== Glu-Gly-Glu ==

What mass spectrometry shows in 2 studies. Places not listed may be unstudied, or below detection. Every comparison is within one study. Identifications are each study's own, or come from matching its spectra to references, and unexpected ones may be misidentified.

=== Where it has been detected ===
jejunum lumen (Homo sapiens)	1 study
intestinal lumen (Homo sapiens)	1 study
stool (Homo sapiens)	1 study